E3 ubiquitin-protein ligase RNF4 (RNF4), Homo sapiens [P78317]

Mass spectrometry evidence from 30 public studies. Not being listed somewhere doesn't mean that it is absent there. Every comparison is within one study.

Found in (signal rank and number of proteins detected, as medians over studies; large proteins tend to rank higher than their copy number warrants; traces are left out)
Huh7 cells	rank 5500 of 11000 (1 study)
induced pluripotent stem cells	rank 4900 of 8000 (3 studies, 3200 to 6000)
HEK293T cells	rank 4900 of 7500 (2 studies, 4000 to 5800)
KBM-7 cells	rank 5300 of 7500 (1 study)
Merkel cell carcinoma xenograft tumor (Homo sapiens with Mus musculus)	rank 6800 of 11000 (1 study)

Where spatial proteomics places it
nucleus	NCI-H1568 cells, NCI-H2009 cells

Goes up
Sendai virus (8 h) vs uninfected, in human fibroblast cells: 1.5× (n=2)
indisulam (24 h) vs DMSO, in human HCT116 cells: 2.8× (n=6)
chronic heat stress 39 °C for 1 day vs 37 °C, wild type, in human HEK293T cells: 3.4× (n=3)
chronic heat stress 39 °C for 4 days vs 37 °C, wild type, in human HEK293T cells: 2.9× (n=3)
chronic heat stress 39 °C for 1 day vs 37 °C, Hsp90α knockout, in human HEK293T cells: 1.5× (n=3)
chronic heat stress 39 °C for 4 days vs 37 °C, Hsp90α knockout, in human HEK293T cells: 1.7× (n=3)
MG132 vs DMSO in complete medium, in human HEK293T cells: 4.8× (n=4)
MG132 vs DMSO in cysteine-free medium, in human HEK293T cells: 4.5× (n=4)
iPSC 201B7 vs parental dermal fibroblasts, in human induced pluripotent stem cells 201B7 vs human dermal fibroblasts HDF1388 in culture: quantified only in iPSC (n=3)
erdafitinib-resistant vs parental, in human JMSU1 bladder cancer cells: 1.6× (n=3)
wheldone (1 µM, 24 h) vs DMSO, in human OV81.2 ovarian cancer cells: 2.3× (n=3)

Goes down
vemurafenib (24 h) vs untreated, in human A375 melanoma cells: 1.5× (n=3)
FBL knockdown vs scrambled control, 48 h, in cultured human cells: 1.4× (n=3)
FBL knockdown vs scrambled control, 96 h, in cultured human cells: 1.3× (n=3)
doxycycline-induced SPG7 E409Q vs uninduced (DMSO), in human HEK cells with inducible His-tagged SPG7: 2× (n=5)
RSL3 vs vehicle (DMSO), in human HT-1080 fibrosarcoma cells: 1.4× (n=3)
day 14 of neuronal induction vs undifferentiated iPSCs, in human iPSC-derived cells carrying doxycycline-inducible NGN2, cultured feeder-free: quantified only in iPSC (n=3)
day 17 of differentiation vs day 0, in human induced pluripotent stem cells differentiated into keratinocytes in culture: 2.3× (n=5)
day 3 of neuronal differentiation vs undifferentiated iPSCs, in human KOLF2.1J iPSCs differentiated into neurons in culture: 1.9× (n=5)
day 10 of neuronal differentiation vs undifferentiated iPSCs, in human KOLF2.1J iPSCs differentiated into neurons in culture: 4.4× (n=5)
day 14 of neuronal differentiation vs undifferentiated iPSCs, in human KOLF2.1J iPSCs differentiated into neurons in culture: quantified only in day 0 (n=5)
day 21 of neuronal differentiation vs undifferentiated iPSCs, in human KOLF2.1J iPSCs differentiated into neurons in culture: 6.6× (n=5)
vvDD-IL15 vaccinia virus infection vs mock, in human PANC-1 pancreatic carcinoma cells: 1.9× (n=4)
vvDD-IL2 vaccinia virus infection vs mock, in human PANC-1 pancreatic carcinoma cells: 2.6× (n=4)
compound T (48 h) vs DMSO, in human PC3 cells: 3.4× (n=3)
acidic pH 6.4 vs pH 7.4, both in hypoxia, in human SW1222 colorectal cancer cells: 3× (n=3)

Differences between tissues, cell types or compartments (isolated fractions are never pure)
hiPS cells vs HEK293 cells, both carrying inducible KRAB-dCas9, in Homo sapiens: 5× higher (n=3)

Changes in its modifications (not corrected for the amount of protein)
S90 phosphorylation (P78317): copanlisib plus subasumstat (24 h) vs vehicle control (24 h), in human pancreatic ductal adenocarcinoma cells: 2.3× lower (n=3)
S94 phosphorylation (P78317): doxycycline-induced KRAS G12D vs vehicle, in human iPSC-derived alveolar epithelial type 2 cells carrying doxycycline-inducible KRAS G12D: 1.4× lower (n=4)
S94 phosphorylation (P78317): cisplatin for 24 h vs untreated, V5-CT45 cells, in human OVCAR5 ovarian cancer cells: quantified only in CT45 cisplatin 24h (n=4)
S94 and/or S95 phosphorylation (P78317): monkeypox virus infection (24 h) vs mock, in human foreskin fibroblast HFF-1 cells: quantified only in mock 24 h (n=5)
S94 and/or S95 phosphorylation (P78317): activation for 6 h vs unstimulated, in human Jurkat T cells: 1.7× higher (n=3)
S94 and/or S95 phosphorylation (P78317): vvDD-IL2 vaccinia virus infection vs mock, in human PANC-1 pancreatic carcinoma cells: 1.7× lower (n=4)
S94 and/or S95 phosphorylation (P78317): differentiated adipocytes (solvent) vs preadipocytes, in differentiated human SGBS adipocytes at day 12 vs human SGBS preadipocytes: 11× lower (n=4)
S95 phosphorylation (P78317): copanlisib plus subasumstat (24 h) vs vehicle control (24 h), in human pancreatic ductal adenocarcinoma cells: 2.3× lower (n=3)